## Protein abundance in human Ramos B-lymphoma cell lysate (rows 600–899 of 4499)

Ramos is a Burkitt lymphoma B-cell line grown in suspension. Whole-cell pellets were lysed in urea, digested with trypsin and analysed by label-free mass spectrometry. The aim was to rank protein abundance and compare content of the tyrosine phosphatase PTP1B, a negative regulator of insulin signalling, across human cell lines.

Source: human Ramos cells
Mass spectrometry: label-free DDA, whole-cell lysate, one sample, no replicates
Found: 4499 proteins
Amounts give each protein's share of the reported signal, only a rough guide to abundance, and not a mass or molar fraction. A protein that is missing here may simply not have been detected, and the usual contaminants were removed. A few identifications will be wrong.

| rank | gene name | protein name | abundance (%) |
| --- | --- | --- | --- |
| 600 | HNRNPUL1 | Heterogeneous nuclear ribonucleoprotein U-like protein 1 | 0.027 |
| 601 | SNRPC | U1 small nuclear ribonucleoprotein C | 0.026 |
| 602 | ACAA2 | 3-ketoacyl-CoA thiolase, mitochondrial | 0.026 |
| 603 | VPS35 | Vacuolar protein sorting-associated protein 35 | 0.026 |
| 604 | SRRT | Serrate RNA effector molecule homolog | 0.026 |
| 605 | EIF3M | Eukaryotic translation initiation factor 3 subunit M | 0.026 |
| 606 | PYCR1 | Pyrroline-5-carboxylate reductase 1, mitochondrial | 0.026 |
| 607 | XPO1 | Exportin-1 | 0.026 |
| 608 | IQGAP1 | Ras GTPase-activating-like protein IQGAP1 | 0.026 |
| 609 | TLN1 | Talin-1 | 0.026 |
| 610 | CTPS1 | CTP synthase 1 | 0.026 |
| 611 | ANXA11 | Annexin A11 | 0.026 |
| 612 | IFI16 | Gamma-interferon-inducible protein 16 | 0.025 |
| 613 | PACSIN1 | Protein kinase C and casein kinase substrate in neurons protein 1 | 0.025 |
| 614 | HARS1 | Histidine--tRNA ligase, cytoplasmic | 0.025 |
| 615 | GRHPR | Glyoxylate reductase/hydroxypyruvate reductase | 0.025 |
| 616 | SRSF10 | Serine/arginine-rich splicing factor 10 | 0.025 |
| 617 | ETFB | Electron transfer flavoprotein subunit beta | 0.025 |
| 618 | DLD | Dihydrolipoyl dehydrogenase, mitochondrial | 0.025 |
| 619 | SEPTIN7 | Septin-7 | 0.025 |
| 620 | PSMB7 | Proteasome subunit beta type-7 | 0.025 |
| 621 | MCTS1 | Malignant T-cell-amplified sequence 1 | 0.025 |
| 622 | SNU13 | NHP2-like protein 1 | 0.025 |
| 623 | SUGT1 | Protein SGT1 homolog | 0.025 |
| 624 | EIF3H | Eukaryotic translation initiation factor 3 subunit H | 0.025 |
| 625 | GFPT1 | Glutamine--fructose-6-phosphate aminotransferase [isomerizing] 1 | 0.025 |
| 626 | BZW1 | eIF5-mimic protein 2 | 0.025 |
| 627 | DNAJA2 | DnaJ homolog subfamily A member 2 | 0.024 |
| 628 | ATP1A1 | Sodium/potassium-transporting ATPase subunit alpha-1 | 0.024 |
| 629 | MAT2B | Methionine adenosyltransferase 2 subunit beta | 0.024 |
| 630 | EIF5B | Eukaryotic translation initiation factor 5B | 0.024 |
| 631 | SLC25A3 | Solute carrier family 25 member 3 | 0.024 |
| 632 | EIF1AX | Eukaryotic translation initiation factor 1A, X-chromosomal | 0.024 |
| 633 | ADSL | Adenylosuccinate lyase | 0.024 |
| 634 | HDAC1 | Histone deacetylase 1 | 0.024 |
| 635 | TRAP1 | Heat shock protein 75 kDa, mitochondrial | 0.024 |
| 636 | ATP6V1A | V-type proton ATPase catalytic subunit A | 0.024 |
| 637 | COPA | Coatomer subunit alpha | 0.024 |
| 638 | COPB1 | Coatomer subunit beta | 0.024 |
| 639 | DDX18 | ATP-dependent RNA helicase DDX18 | 0.024 |
| 640 | PHB2 | Prohibitin-2 | 0.024 |
| 641 | NIT2 | Omega-amidase NIT2 | 0.024 |
| 642 | YBX3 | Y-box-binding protein 3 | 0.024 |
| 643 | PPIF | Peptidyl-prolyl cis-trans isomerase F, mitochondrial | 0.024 |
| 644 | EHD4 | EH domain-containing protein 4 | 0.023 |
| 645 | BLVRB | Flavin reductase (NADPH) | 0.023 |
| 646 | PDHA1 | Pyruvate dehydrogenase E1 component subunit alpha, somatic form, mitochondrial | 0.023 |
| 647 | PSMD14 | 26S proteasome non-ATPase regulatory subunit 14 | 0.023 |
| 648 | GTF2I | General transcription factor II-I | 0.023 |
| 649 | NAA50 | N-alpha-acetyltransferase 50 | 0.023 |
| 650 | SARNP | SAP domain-containing ribonucleoprotein | 0.023 |
| 651 | EHD1 | EH domain-containing protein 1 | 0.023 |
| 652 | PFDN2 | Prefoldin subunit 2 | 0.023 |
| 653 | EIF3G | Eukaryotic translation initiation factor 3 subunit G | 0.023 |
| 654 | NMT1 | Glycylpeptide N-tetradecanoyltransferase 1 | 0.023 |
| 655 | PBK | Lymphokine-activated killer T-cell-originated protein kinase | 0.023 |
| 656 | MBNL1 | Muscleblind-like protein 1 | 0.023 |
| 657 | LSM12 | Protein LSM12 | 0.023 |
| 658 | NEDD8 | Ubiquitin-like protein NEDD8 | 0.023 |
| 659 | VBP1 | Prefoldin subunit 3 | 0.023 |
| 660 | DHFR | Dihydrofolate reductase | 0.023 |
| 661 | B2M | Beta-2-microglobulin | 0.023 |
| 662 | SPTBN1 | Spectrin beta chain, non-erythrocytic 1 | 0.023 |
| 663 | EIF3L | Eukaryotic translation initiation factor 3 subunit L | 0.023 |
| 664 | RRM1 | Ribonucleoside-diphosphate reductase large subunit | 0.023 |
| 665 | PFKM | ATP-dependent 6-phosphofructokinase, muscle type | 0.023 |
| 666 | ACAT1 | Acetyl-CoA acetyltransferase, mitochondrial | 0.023 |
| 667 | LSM3 | U6 snRNA-associated Sm-like protein LSm3 | 0.022 |
| 668 | H2AZ1 | Histone H2A.Z | 0.022 |
| 669 | ATP5PD | ATP synthase peripheral stalk subunit d, mitochondrial | 0.022 |
| 670 | ACTR1A | Alpha-centractin | 0.022 |
| 671 | FERMT3 | Fermitin family homolog 3 | 0.022 |
| 672 | RRM2 | Ribonucleoside-diphosphate reductase subunit M2 | 0.022 |
| 673 | AIMP1 | Aminoacyl tRNA synthase complex-interacting multifunctional protein 1 | 0.022 |
| 674 | XPNPEP1 | Xaa-Pro aminopeptidase 1 | 0.022 |
| 675 | MTAP | S-methyl-5'-thioadenosine phosphorylase | 0.022 |
| 676 | CSTB | Cystatin-B | 0.022 |
| 677 | PSMB5 | Proteasome subunit beta type-5 | 0.022 |
| 678 | DPP3 | Dipeptidyl peptidase 3 | 0.022 |
| 679 | TPR | Nucleoprotein TPR | 0.022 |
| 680 | DYNLL1 | Dynein light chain 1, cytoplasmic | 0.022 |
| 681 | UFM1 | Ubiquitin-fold modifier 1 | 0.022 |
| 682 | IDE | Insulin-degrading enzyme | 0.022 |
| 683 | TTLL12 | Tubulin--tyrosine ligase-like protein 12 | 0.022 |
| 684 | PRPF8 | Pre-mRNA-processing-splicing factor 8 | 0.022 |
| 685 | CORO1C | Coronin-1C | 0.022 |
| 686 | HADHA | Trifunctional enzyme subunit alpha, mitochondrial | 0.022 |
| 687 | RECQL | ATP-dependent DNA helicase Q1 | 0.022 |
| 688 | SRRM2 | Serine/arginine repetitive matrix protein 2 | 0.021 |
| 689 | CYRIB | CYFIP-related Rac1 interactor B | 0.021 |
| 690 | COPB2 | Coatomer subunit beta' | 0.021 |
| 691 | MYDGF | Myeloid-derived growth factor | 0.021 |
| 692 | AHCYL1 | S-adenosylhomocysteine hydrolase-like protein 1 | 0.021 |
| 693 | PAPSS1 | Bifunctional 3'-phosphoadenosine 5'-phosphosulfate synthase 1 | 0.021 |
| 694 | CCAR2 | Cell cycle and apoptosis regulator protein 2 | 0.021 |
| 695 | MAGOHB | Protein mago nashi homolog 2 | 0.021 |
| 696 | PSMD6 | 26S proteasome non-ATPase regulatory subunit 6 | 0.021 |
| 697 | GLOD4 | Glyoxalase domain-containing protein 4 | 0.021 |
| 698 | CSNK2A1 | Casein kinase II subunit alpha | 0.021 |
| 699 | RAB6A | Ras-related protein Rab-6A | 0.021 |
| 700 | OTUB1 | Ubiquitin thioesterase OTUB1 | 0.021 |
| 701 | DBNL | Drebrin-like protein | 0.021 |
| 702 | ABCF1 | ATP-binding cassette sub-family F member 1 | 0.021 |
| 703 | DNAJC7 | DnaJ homolog subfamily C member 7 | 0.021 |
| 704 | ATP5MG | ATP synthase F(0) complex subunit g, mitochondrial | 0.021 |
| 705 | RRS1 | Ribosome biogenesis regulatory protein homolog | 0.021 |
| 706 | LRRC8A | Volume-regulated anion channel subunit LRRC8A | 0.021 |
| 707 | PSMD8 | 26S proteasome non-ATPase regulatory subunit 8 | 0.021 |
| 708 | RPN1 | Dolichyl-diphosphooligosaccharide--protein glycosyltransferase subunit 1 | 0.021 |
| 709 | DRG1 | Developmentally-regulated GTP-binding protein 1 | 0.021 |
| 710 | PPP2R2A | Serine/threonine-protein phosphatase 2A 55 kDa regulatory subunit B alpha isoform | 0.021 |
| 711 | ALDH5A1 | Succinate-semialdehyde dehydrogenase, mitochondrial | 0.021 |
| 712 | TXNRD1 | Thioredoxin reductase 1, cytoplasmic | 0.021 |
| 713 | SKP1 | S-phase kinase-associated protein 1 | 0.02 |
| 714 | SWAP70 | Switch-associated protein 70 | 0.02 |
| 715 | SF3B4 | Splicing factor 3B subunit 4 | 0.02 |
| 716 | PRKAR2B | cAMP-dependent protein kinase type II-beta regulatory subunit | 0.02 |
| 717 | G6PD | Glucose-6-phosphate 1-dehydrogenase | 0.02 |
| 718 | SNRPB2 | U2 small nuclear ribonucleoprotein B'' | 0.02 |
| 719 | COPG1 | Coatomer subunit gamma-1 | 0.02 |
| 720 | SOD1 | Superoxide dismutase [Cu-Zn] | 0.02 |
| 721 | GNB1 | Guanine nucleotide-binding protein G(I)/G(S)/G(T) subunit beta-1 | 0.02 |
| 722 | PPIH | Peptidyl-prolyl cis-trans isomerase H | 0.02 |
| 723 | IPO7 | Importin-7 | 0.02 |
| 724 | IDH3A | Isocitrate dehydrogenase [NAD] subunit alpha, mitochondrial | 0.02 |
| 725 | ADA | Adenosine deaminase | 0.02 |
| 726 | PPP5C | Serine/threonine-protein phosphatase 5 | 0.02 |
| 727 | RNH1 | Ribonuclease inhibitor | 0.02 |
| 728 | UBAP2L | Ubiquitin-associated protein 2-like | 0.02 |
| 729 | PDCD6IP | Programmed cell death 6-interacting protein | 0.02 |
| 730 | FBL | rRNA 2'-O-methyltransferase fibrillarin | 0.02 |
| 731 | DCTN2 | Dynactin subunit 2 | 0.02 |
| 732 | DYNC1H1 | Cytoplasmic dynein 1 heavy chain 1 | 0.02 |
| 733 | WDR77 | Methylosome protein WDR77 | 0.02 |
| 734 | BCCIP | BRCA2 and CDKN1A-interacting protein | 0.02 |
| 735 | ATP6V1B2 | V-type proton ATPase subunit B, brain isoform | 0.019 |
| 736 | NHERF1 | Na(+)/H(+) exchange regulatory cofactor NHE-RF1 | 0.019 |
| 737 | KIF5B | Kinesin-1 heavy chain | 0.019 |
| 738 | HCFC1 | Host cell factor 1 | 0.019 |
| 739 | SRSF11 | Serine/arginine-rich splicing factor 11 | 0.019 |
| 740 | PSMD7 | 26S proteasome non-ATPase regulatory subunit 7 | 0.019 |
| 741 | COX5A | Cytochrome c oxidase subunit 5A, mitochondrial | 0.019 |
| 742 | CRKL | Crk-like protein | 0.019 |
| 743 | TSN | Translin | 0.019 |
| 744 | EWSR1 | RNA-binding protein EWS | 0.019 |
| 745 | UBE2M | NEDD8-conjugating enzyme Ubc12 | 0.019 |
| 746 | TNPO1 | Transportin-1 | 0.019 |
| 747 | CLNS1A | Methylosome subunit pICln | 0.019 |
| 748 | PRPS1 | Ribose-phosphate pyrophosphokinase 1 | 0.019 |
| 749 | AIP | AH receptor-interacting protein | 0.019 |
| 750 | GNPDA1 | Glucosamine-6-phosphate deaminase 1 | 0.019 |
| 751 | COPE | Coatomer subunit epsilon | 0.019 |
| 752 | ACP1 | Low molecular weight phosphotyrosine protein phosphatase | 0.019 |
| 753 | DDX6 | Probable ATP-dependent RNA helicase DDX6 | 0.019 |
| 754 | SDHA | Succinate dehydrogenase [ubiquinone] flavoprotein subunit, mitochondrial | 0.019 |
| 755 | HSP90AB4P | Putative heat shock protein HSP 90-beta 4 | 0.018 |
| 756 | H3C1 | Histone H3.1 | 0.018 |
| 757 | CHORDC1 | Cysteine and histidine-rich domain-containing protein 1 | 0.018 |
| 758 | ATP5F1C | ATP synthase F(1) complex subunit gamma, mitochondrial | 0.018 |
| 759 | EIF3K | Eukaryotic translation initiation factor 3 subunit K | 0.018 |
| 760 | CBSL | Cystathionine beta-synthase-like protein | 0.018 |
| 761 | NDUFAB1 | Acyl carrier protein, mitochondrial | 0.018 |
| 762 | BRIX1 | Ribosome biogenesis protein BRX1 homolog | 0.018 |
| 763 | ELF1 | ETS-related transcription factor Elf-1 | 0.018 |
| 764 | CSNK2B | Casein kinase II subunit beta | 0.018 |
| 765 | PDAP1 | 28 kDa heat- and acid-stable phosphoprotein | 0.018 |
| 766 | CAPZA2 | F-actin-capping protein subunit alpha-2 | 0.018 |
| 767 | TPD52L2 | Tumor protein D54 | 0.018 |
| 768 | SF3B6 | Splicing factor 3B subunit 6 | 0.018 |
| 769 | FKBP5 | Peptidyl-prolyl cis-trans isomerase FKBP5 | 0.018 |
| 770 | PFKL | ATP-dependent 6-phosphofructokinase, liver type | 0.018 |
| 771 | ACOT7 | Cytosolic acyl coenzyme A thioester hydrolase | 0.018 |
| 772 | CPNE1 | Copine-1 | 0.018 |
| 773 | PAFAH1B1 | Platelet-activating factor acetylhydrolase IB subunit beta | 0.018 |
| 774 | RBM14 | RNA-binding protein 14 | 0.018 |
| 775 | JPT1 | Jupiter microtubule associated homolog 1 | 0.018 |
| 776 | PYCR2 | Pyrroline-5-carboxylate reductase 2 | 0.018 |
| 777 | CHCHD2 | Coiled-coil-helix-coiled-coil-helix domain-containing protein 2 | 0.018 |
| 778 | LARP1 | La-related protein 1 | 0.018 |
| 779 | ARCN1 | Coatomer subunit delta | 0.018 |
| 780 | SGTA | Small glutamine-rich tetratricopeptide repeat-containing protein alpha | 0.018 |
| 781 | GSPT2 | Eukaryotic peptide chain release factor GTP-binding subunit ERF3B | 0.018 |
| 782 | ADAR | Double-stranded RNA-specific adenosine deaminase | 0.017 |
| 783 | PSAP | Prosaposin | 0.017 |
| 784 | LMAN2 | Vesicular integral-membrane protein VIP36 | 0.017 |
| 785 | NAA10 | N-alpha-acetyltransferase 10 | 0.017 |
| 786 | SHMT1 | Serine hydroxymethyltransferase, cytosolic | 0.017 |
| 787 | BUD31 | Protein BUD31 homolog | 0.017 |
| 788 | HNRNPH2 | Heterogeneous nuclear ribonucleoprotein H2 | 0.017 |
| 789 | CD38 | ADP-ribosyl cyclase/cyclic ADP-ribose hydrolase 1 | 0.017 |
| 790 | ENOPH1 | Enolase-phosphatase E1 | 0.017 |
| 791 | RPA1 | Replication protein A 70 kDa DNA-binding subunit | 0.017 |
| 792 | OXCT1 | Succinyl-CoA:3-ketoacid coenzyme A transferase 1, mitochondrial | 0.017 |
| 793 | PDHB | Pyruvate dehydrogenase E1 component subunit beta, mitochondrial | 0.017 |
| 794 | LSM8 | U6 snRNA-associated Sm-like protein LSm8 | 0.017 |
| 795 | CMPK1 | UMP-CMP kinase | 0.017 |
| 796 | RTF1 | RNA polymerase-associated protein RTF1 homolog | 0.017 |
| 797 | ARPC5L | Actin-related protein 2/3 complex subunit 5-like protein | 0.017 |
| 798 | PPP1R7 | Protein phosphatase 1 regulatory subunit 7 | 0.017 |
| 799 | GFM1 | Elongation factor G, mitochondrial | 0.017 |
| 800 | HP1BP3 | Heterochromatin protein 1-binding protein 3 | 0.017 |
| 801 | ATP2A2 | Sarcoplasmic/endoplasmic reticulum calcium ATPase 2 | 0.017 |
| 802 | STRBP | Spermatid perinuclear RNA-binding protein | 0.017 |
| 803 | RANGAP1 | Ran GTPase-activating protein 1 | 0.017 |
| 804 | CSTF2T | Cleavage stimulation factor subunit 2 tau variant | 0.017 |
| 805 | GLRX | Glutaredoxin-1 | 0.017 |
| 806 | PPAT | Amidophosphoribosyltransferase | 0.017 |
| 807 | PLEK | Pleckstrin | 0.017 |
| 808 | ELAC2 | Zinc phosphodiesterase ELAC protein 2 | 0.017 |
| 809 | MCCC2 | Methylcrotonoyl-CoA carboxylase beta chain, mitochondrial | 0.016 |
| 810 | DLAT | Dihydrolipoyllysine-residue acetyltransferase component of pyruvate dehydrogenase complex, mitochondrial | 0.016 |
| 811 | DCUN1D1 | DCN1-like protein 1 | 0.016 |
| 812 | TSR1 | Pre-rRNA-processing protein TSR1 homolog | 0.016 |
| 813 | AP2B1 | AP-2 complex subunit beta | 0.016 |
| 814 | PSMG1 | Proteasome assembly chaperone 1 | 0.016 |
| 815 | PPIL3 | Peptidyl-prolyl cis-trans isomerase-like 3 | 0.016 |
| 816 | OAT | Ornithine aminotransferase, mitochondrial | 0.016 |
| 817 | DNAJB11 | DnaJ homolog subfamily B member 11 | 0.016 |
| 818 | APBB1IP | Amyloid beta A4 precursor protein-binding family B member 1-interacting protein | 0.016 |
| 819 | SAR1A | Small COPII coat GTPase SAR1A | 0.016 |
| 820 | ABCF2 | ATP-binding cassette sub-family F member 2 | 0.016 |
| 821 | XPOT | Exportin-T | 0.016 |
| 822 | CAT | Catalase | 0.016 |
| 823 | STX7 | Syntaxin-7 | 0.016 |
| 824 | CUL1 | Cullin-1 | 0.016 |
| 825 | DDOST | Dolichyl-diphosphooligosaccharide--protein glycosyltransferase 48 kDa subunit | 0.016 |
| 826 | COPS4 | COP9 signalosome complex subunit 4 | 0.016 |
| 827 | DCXR | L-xylulose reductase | 0.016 |
| 828 | SMC2 | Structural maintenance of chromosomes protein 2 | 0.016 |
| 829 | PTPRC | Receptor-type tyrosine-protein phosphatase C | 0.016 |
| 830 | CARS1 | Cysteine--tRNA ligase, cytoplasmic | 0.016 |
| 831 | CRYZ | Quinone oxidoreductase | 0.016 |
| 832 | ZNF207 | BUB3-interacting and GLEBS motif-containing protein ZNF207 | 0.016 |
| 833 | CDC5L | Cell division cycle 5-like protein | 0.016 |
| 834 | CTSD | Cathepsin D | 0.016 |
| 835 | SMU1 | WD40 repeat-containing protein SMU1 | 0.016 |
| 836 | DHX30 | ATP-dependent RNA helicase DHX30 | 0.016 |
| 837 | RAB14 | Ras-related protein Rab-14 | 0.016 |
| 838 | ERO1A | ERO1-like protein alpha | 0.016 |
| 839 | EIF2A | Eukaryotic translation initiation factor 2A | 0.016 |
| 840 | CELF1 | CUGBP Elav-like family member 1 | 0.016 |
| 841 | FH | Fumarate hydratase, mitochondrial | 0.016 |
| 842 | TCOF1 | Treacle protein | 0.016 |
| 843 | ARL3 | ADP-ribosylation factor-like protein 3 | 0.016 |
| 844 | ALDH9A1 | 4-trimethylaminobutyraldehyde dehydrogenase | 0.016 |
| 845 | PPP1CB | Serine/threonine-protein phosphatase PP1-beta catalytic subunit | 0.016 |
| 846 | PSPH | Phosphoserine phosphatase | 0.016 |
| 847 | DTYMK | Thymidylate kinase | 0.016 |
| 848 | SMS | Spermine synthase | 0.016 |
| 849 | DECR1 | 2,4-dienoyl-CoA reductase [(3E)-enoyl-CoA-producing], mitochondrial | 0.016 |
| 850 | PSPC1 | Paraspeckle component 1 | 0.015 |
| 851 | TBCB | Tubulin-folding cofactor B | 0.015 |
| 852 | TMOD3 | Tropomodulin-3 | 0.015 |
| 853 | DIS3 | Exosome complex exonuclease RRP44 | 0.015 |
| 854 | DLST | Dihydrolipoyllysine-residue succinyltransferase component of 2-oxoglutarate dehydrogenase complex, mitochondrial | 0.015 |
| 855 | PSMD9 | 26S proteasome non-ATPase regulatory subunit 9 | 0.015 |
| 856 | UGGT1 | UDP-glucose:glycoprotein glucosyltransferase 1 | 0.015 |
| 857 | RPS29 | Small ribosomal subunit protein uS14 | 0.015 |
| 858 | TOMM34 | Mitochondrial import receptor subunit TOM34 | 0.015 |
| 859 | ATXN2L | Ataxin-2-like protein | 0.015 |
| 860 | GMFG | Glia maturation factor gamma | 0.015 |
| 861 | NSFL1C | NSFL1 cofactor p47 | 0.015 |
| 862 | SRSF4 | Serine/arginine-rich splicing factor 4 | 0.015 |
| 863 | NAT10 | RNA cytidine acetyltransferase | 0.015 |
| 864 | DIAPH1 | Protein diaphanous homolog 1 | 0.015 |
| 865 | ECHS1 | Enoyl-CoA hydratase, mitochondrial | 0.015 |
| 866 | PFDN5 | Prefoldin subunit 5 | 0.015 |
| 867 | IFI30 | Gamma-interferon-inducible lysosomal thiol reductase | 0.015 |
| 868 | CTH | Cystathionine gamma-lyase | 0.015 |
| 869 | EIF4E | Eukaryotic translation initiation factor 4E | 0.015 |
| 870 | RCSD1 | CapZ-interacting protein | 0.015 |
| 871 | THRAP3 | Thyroid hormone receptor-associated protein 3 | 0.015 |
| 872 | COPS3 | COP9 signalosome complex subunit 3 | 0.015 |
| 873 | DYNLRB1 | Dynein light chain roadblock-type 1 | 0.015 |
| 874 | VPS26A | Vacuolar protein sorting-associated protein 26A | 0.015 |
| 875 | ADK | Adenosine kinase | 0.015 |
| 876 | RAB5C | Ras-related protein Rab-5C | 0.015 |
| 877 | SMC4 | Structural maintenance of chromosomes protein 4 | 0.015 |
| 878 | SRRM1 | Serine/arginine repetitive matrix protein 1 | 0.015 |
| 879 | CD2AP | CD2-associated protein | 0.015 |
| 880 | MYG1 | MYG1 exonuclease | 0.015 |
| 881 | MSH2 | DNA mismatch repair protein Msh2 | 0.015 |
| 882 | RO60 | RNA-binding protein RO60 | 0.015 |
| 883 | JPT2 | Jupiter microtubule associated homolog 2 | 0.015 |
| 884 | MSH6 | DNA mismatch repair protein Msh6 | 0.015 |
| 885 | THOP1 | Thimet oligopeptidase | 0.015 |
| 886 | CSRP1 | Cysteine and glycine-rich protein 1 | 0.015 |
| 887 | CORO7 | Coronin-7 | 0.015 |
| 888 | IGF2BP3 | Insulin-like growth factor 2 mRNA-binding protein 3 | 0.014 |
| 889 | KPNA3 | Importin subunit alpha-4 | 0.014 |
| 890 | PAFAH1B2 | Platelet-activating factor acetylhydrolase IB subunit alpha2 | 0.014 |
| 891 | PPID | Peptidyl-prolyl cis-trans isomerase D | 0.014 |
| 892 | QARS1 | Glutamine--tRNA ligase | 0.014 |
| 893 | RTCA | RNA 3'-terminal phosphate cyclase | 0.014 |
| 894 | CORO1B | Coronin-1B | 0.014 |
| 895 | MTREX | Exosome RNA helicase MTR4 | 0.014 |
| 896 | HSPA14 | Heat shock 70 kDa protein 14 | 0.014 |
| 897 | PNPT1 | Polyribonucleotide nucleotidyltransferase 1, mitochondrial | 0.014 |
| 898 | RPA3 | Replication protein A 14 kDa subunit | 0.014 |
| 899 | TPX2 | Targeting protein for Xklp2 | 0.014 |